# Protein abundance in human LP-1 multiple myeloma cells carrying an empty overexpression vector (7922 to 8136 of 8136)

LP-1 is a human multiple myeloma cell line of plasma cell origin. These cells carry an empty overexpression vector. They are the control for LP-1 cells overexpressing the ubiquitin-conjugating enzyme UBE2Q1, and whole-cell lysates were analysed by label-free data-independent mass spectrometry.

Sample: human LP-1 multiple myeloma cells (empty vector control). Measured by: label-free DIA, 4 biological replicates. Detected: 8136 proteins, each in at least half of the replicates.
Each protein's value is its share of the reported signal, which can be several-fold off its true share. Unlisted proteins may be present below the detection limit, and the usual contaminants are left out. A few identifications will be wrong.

gene,description,amount (ppm)
DIP2A,Disco-interacting protein 2 homolog A,0.97
E2F7,Transcription factor E2F7,0.97
IL10,Interleukin-10,0.97
CFLAR,CASP8 and FADD-like apoptosis regulator,0.96
ACTR3B,Actin-related protein 3B,0.96
ZNF277,Zinc finger protein 277,0.94
SNAPC1,snRNA-activating protein complex subunit 1,0.94
RELL1,RELT-like protein 1,0.94
DYNC2I1,Cytoplasmic dynein 2 intermediate chain 1,0.94
PPIP5K1,Inositol hexakisphosphate and diphosphoinositol-pentakisphosphate kinase 1,0.94
TTC21B,Tetratricopeptide repeat protein 21B,0.93
DALRD3,DALR anticodon-binding domain-containing protein 3,0.93
MAPK6,Mitogen-activated protein kinase 6,0.93
UGGT2,UDP-glucose:glycoprotein glucosyltransferase 2,0.93
IFRD1,Interferon-related developmental regulator 1,0.92
OAF,Out at first protein homolog,0.92
ZXDA,Zinc finger X-linked protein ZXDA,0.92
MTHFD2L,"Bifunctional methylenetetrahydrofolate dehydrogenase/cyclohydrolase 2, mitochondrial",0.92
FCRLA,Fc receptor-like A,0.91
ORM1,Alpha-1-acid glycoprotein 1,0.91
FASTK,Fas-activated serine/threonine kinase,0.91
SLC9B2,Sodium/hydrogen exchanger 9B2,0.9
PPP1R15B,Protein phosphatase 1 regulatory subunit 15B,0.9
MDFIC,MyoD family inhibitor domain-containing protein,0.9
ZNF771,Zinc finger protein 771,0.89
NR1H2,Oxysterols receptor LXR-beta,0.88
TCEAL3,Transcription elongation factor A protein-like 3,0.88
ZFP2,Zinc finger protein ZFP2,0.88
MBTPS1,Membrane-bound transcription factor site-1 protease,0.88
RBM41,RNA-binding protein 41,0.88
SFR1,Swi5-dependent recombination DNA repair protein 1 homolog,0.87
VCF1,Protein VCF1,0.87
STC2,Stanniocalcin-2,0.86
CEP164,Centrosomal protein of 164 kDa,0.86
CUL7,Cullin-7,0.86
TET1,Methylcytosine dioxygenase TET1,0.86
AKIP1,A-kinase-interacting protein 1,0.85
SMYD2,N-lysine methyltransferase SMYD2,0.84
TICAM1,TIR domain-containing adapter molecule 1,0.84
BCL2L12,Bcl-2-like protein 12,0.84
AKAP6,A-kinase anchor protein 6,0.84
EPDR1,Mammalian ependymin-related protein 1,0.83
TTC7B,Tetratricopeptide repeat protein 7B,0.83
TNFRSF14,Tumor necrosis factor receptor superfamily member 14,0.83
ZNF628,Zinc finger protein 628,0.83
MBNL3,Muscleblind-like protein 3,0.82
SLC25A26,Mitochondrial S-adenosylmethionine carrier protein,0.82
HABP4,Intracellular hyaluronan-binding protein 4,0.81
E4F1,Transcription factor E4F1,0.81
UNKL,Putative E3 ubiquitin-protein ligase UNKL,0.8
SLC43A3,Equilibrative nucleobase transporter 1,0.8
AMY1B/AMY1C/AMY1A,Alpha-amylase 1B,0.79
PARL,"Presenilin-associated rhomboid-like protein, mitochondrial",0.79
USP27X,Ubiquitin carboxyl-terminal hydrolase 27,0.79
SLC67A1,Solute carrier family 67 member A1,0.79
MPHOSPH9,M-phase phosphoprotein 9,0.79
CSGALNACT2,Chondroitin sulfate N-acetylgalactosaminyltransferase 2,0.78
SLC6A6,Sodium- and chloride-dependent taurine transporter,0.78
SLC43A2,Large neutral amino acids transporter small subunit 4,0.78
TRIM5,Tripartite motif-containing protein 5,0.77
PRXL2B,Prostamide/prostaglandin F synthase,0.76
ANKRD46,Ankyrin repeat domain-containing protein 46,0.76
TLCD1,TLC domain-containing protein 1,0.75
SLA,Src-like-adapter,0.74
ZFYVE9,Zinc finger FYVE domain-containing protein 9,0.74
SPATA2,Spermatogenesis-associated protein 2,0.74
FBXW7,F-box/WD repeat-containing protein 7,0.72
CAMK1,Calcium/calmodulin-dependent protein kinase type 1,0.72
ZBED5,Zinc finger BED domain-containing protein 5,0.72
ZNF101,Zinc finger protein 101,0.71
BTD,Biotinidase,0.71
AMOTL1,Angiomotin-like protein 1,0.7
STEAP3,Metalloreductase STEAP3,0.7
BLZF1,Golgin-45,0.7
MMP13,Collagenase 3,0.7
ZNF135,Zinc finger protein 135,0.69
CEP85L,Centrosomal protein of 85 kDa-like,0.69
CCSAP,"Centriole, cilia and spindle-associated protein",0.68
NUAK1,NUAK family SNF1-like kinase 1,0.68
TRMT12,tRNA wybutosine-synthesizing protein 2 homolog,0.68
OAZ1,Ornithine decarboxylase antizyme 1,0.67
VEGFA,Vascular endothelial growth factor A,0.67
FRAT2,GSK-3-binding protein FRAT2,0.67
INHBE,Inhibin beta E chain,0.67
SLITRK2,SLIT and NTRK-like protein 2,0.66
TCEA2,Transcription elongation factor A protein 2,0.66
ADCY3,Adenylate cyclase type 3,0.65
ENOX2,Ecto-NOX disulfide-thiol exchanger 2,0.64
PPRC1,Peroxisome proliferator-activated receptor gamma coactivator-related protein 1,0.64
ERG28,Ergosterol biosynthetic protein 28 homolog,0.64
RASAL1,RasGAP-activating-like protein 1,0.63
AJUBA,LIM domain-containing protein ajuba,0.63
TMEM160,Transmembrane protein 160,0.62
HSPA12A,Heat shock 70 kDa protein 12A,0.62
RWDD3,RWD domain-containing protein 3,0.61
ZNF784,Zinc finger protein 784,0.6
ARL13B,ADP-ribosylation factor-like protein 13B,0.59
CD82,CD82 antigen,0.59
ZNF586,Zinc finger protein 586,0.59
CDIN1,CDAN1-interacting nuclease 1,0.59
ASNSD1,Asparagine synthetase domain-containing protein 1,0.58
TMEM143,Transmembrane protein 143,0.58
LRP6,Low-density lipoprotein receptor-related protein 6,0.57
SH2D4B,SH2 domain-containing protein 4B,0.57
CCDC14,Coiled-coil domain-containing protein 14,0.57
MKNK2,MAP kinase-interacting serine/threonine-protein kinase 2,0.56
ZNF580,Zinc finger protein 580,0.56
ANTXR2,Anthrax toxin receptor 2,0.55
NECTIN3,Nectin-3,0.55
HAPSTR1,HUWE1-associated protein modifying stress responses 1,0.54
VCPKMT,Protein N-lysine methyltransferase METTL21D,0.53
HTD2,"Hydroxyacyl-thioester dehydratase type 2, mitochondrial",0.53
CARD8,Caspase recruitment domain-containing protein 8,0.53
CTNNBIP1,Beta-catenin-interacting protein 1,0.52
KIAA1586,E3 SUMO-protein ligase KIAA1586,0.52
DUSP5,Dual specificity protein phosphatase 5,0.52
ADGRG1,Adhesion G-protein coupled receptor G1,0.51
NEK4,Serine/threonine-protein kinase Nek4,0.51
DAPK1,Death-associated protein kinase 1,0.51
TCN2,Transcobalamin-2,0.51
ANKRD26,Ankyrin repeat domain-containing protein 26,0.51
GMPR,GMP reductase 1,0.5
RGL1,Ral guanine nucleotide dissociation stimulator-like 1,0.5
CADPS,Calcium-dependent secretion activator 1,0.5
RASSF3,Ras association domain-containing protein 3,0.49
DOP1A,Protein DOP1A,0.48
CXCR4,C-X-C chemokine receptor type 4,0.48
ZNF655,Zinc finger protein 655,0.48
CSAD,Cysteine sulfinic acid decarboxylase,0.48
KATNBL1,KATNB1-like protein 1,0.47
SLC66A2,Solute carrier family 66 member 2,0.47
RHOQ,Rho-related GTP-binding protein RhoQ,0.47
HERPUD2,Homocysteine-responsive endoplasmic reticulum-resident ubiquitin-like domain member 2 protein,0.46
CCN2,CCN family member 2,0.46
PRDM12,PR domain zinc finger protein 12,0.46
DDX60L,Probable ATP-dependent RNA helicase DDX60-like,0.45
TRPC4,Short transient receptor potential channel 4,0.45
PXDN,Peroxidasin homolog,0.45
DEF8,Differentially expressed in FDCP 8 homolog,0.44
HS6ST2,Heparan-sulfate 6-O-sulfotransferase 2,0.44
BPIFB1,BPI fold-containing family B member 1,0.44
APBB2,Amyloid beta precursor protein binding family B member 2,0.43
BBS2,BBSome complex member BBS2,0.43
ADAM8,Disintegrin and metalloproteinase domain-containing protein 8,0.42
MYO15B,Unconventional myosin-XVB,0.42
DOLPP1,Dolichyldiphosphatase 1,0.42
CENPW,Centromere protein W,0.42
NUAK2,NUAK family SNF1-like kinase 2,0.4
TRIM37,E3 ubiquitin-protein ligase TRIM37,0.4
ZFX,Zinc finger X-chromosomal protein,0.39
ZNF274,Neurotrophin receptor-interacting factor homolog,0.38
SERF2,Small EDRK-rich factor 2,0.38
ZNF462,Zinc finger protein 462,0.38
SATB1,DNA-binding protein SATB1,0.38
TCTN3,Tectonic-3,0.37
TMOD2,Tropomodulin-2,0.37
FCGRT,IgG receptor FcRn large subunit p51,0.36
ZDHHC12,Palmitoyltransferase ZDHHC12,0.36
PLXDC2,Plexin domain-containing protein 2,0.34
ZNF219,Zinc finger protein 219,0.34
TNFRSF18,Tumor necrosis factor receptor superfamily member 18,0.34
WDR83OS,PAT complex subunit Asterix,0.33
CCDC92,Coiled-coil domain-containing protein 92,0.32
ZMYM6,Zinc finger MYM-type protein 6,0.32
SLITRK5,SLIT and NTRK-like protein 5,0.32
KALRN,Kalirin,0.32
BLTP1,Bridge-like lipid transfer protein family member 1,0.31
IFT81,Intraflagellar transport protein 81 homolog,0.31
SAMD11,Sterile alpha motif domain-containing protein 11,0.3
PTPRN2,Receptor-type tyrosine-protein phosphatase N2,0.3
AHI1,Jouberin,0.3
IFI27L2,Interferon alpha-inducible protein 27-like protein 2,0.29
SLC39A9,Zinc transporter ZIP9,0.29
ZFP1,Zinc finger protein 1 homolog,0.29
ZNF669,Zinc finger protein 669,0.28
PLPP1,Phospholipid phosphatase 1,0.28
KIZ,Centrosomal protein kizuna,0.28
TULP3,Tubby-related protein 3,0.27
ZNF174,Zinc finger protein 174,0.27
TAF1B,TATA box-binding protein-associated factor RNA polymerase I subunit B,0.27
MAST2,Microtubule-associated serine/threonine-protein kinase 2,0.27
SLC25A25,Mitochondrial adenyl nucleotide antiporter SLC25A25,0.26
ATG4D,Cysteine protease ATG4D,0.25
ZNF430,Zinc finger protein 430,0.25
PET117,"Protein PET117 homolog, mitochondrial",0.25
ARAP2,"Arf-GAP with Rho-GAP domain, ANK repeat and PH domain-containing protein 2",0.25
RIN3,Ras and Rab interactor 3,0.24
SARAF,Store-operated calcium entry-associated regulatory factor,0.23
CCDC15,Coiled-coil domain-containing protein 15,0.23
LTBP4,Latent-transforming growth factor beta-binding protein 4,0.22
ZNF544,Zinc finger protein 544,0.22
ARHGEF40,Rho guanine nucleotide exchange factor 40,0.21
NUDT7,Peroxisomal coenzyme A diphosphatase NUDT7,0.21
E2F5,Transcription factor E2F5,0.21
CEND1,Cell cycle exit and neuronal differentiation protein 1,0.2
ALG14,UDP-N-acetylglucosamine transferase subunit ALG14,0.19
LRRC14B,Leucine-rich repeat-containing protein 14B,0.19
TAF11,Transcription initiation factor TFIID subunit 11,0.18
NRIP1,Nuclear receptor-interacting protein 1,0.18
NCOA4,Nuclear receptor coactivator 4,0.18
TEX261,Protein TEX261,0.17
ESRP2,Epithelial splicing regulatory protein 2,0.17
PPM1K,Protein phosphatase Mn(2+)-dependent 1K,0.16
SFXN5,Sideroflexin-5,0.15
PRAG1,Inactive tyrosine-protein kinase PRAG1,0.14
FAM210B,"Protein FAM210B, mitochondrial",0.13
ZNF552,Zinc finger protein 552,0.098
USP51,Ubiquitin carboxyl-terminal hydrolase 51,0.097
PXMP4,Peroxisomal membrane protein 4,0.089
ZNF418,Zinc finger protein 418,0.086
ZBTB17,Zinc finger and BTB domain-containing protein 17,0.082
NOS1AP,Carboxyl-terminal PDZ ligand of neuronal nitric oxide synthase protein,0.082
PITX1,Pituitary homeobox 1,0.066
ATP7B,Copper-transporting ATPase 2,0.059
KIAA1328,Protein hinderin,0.018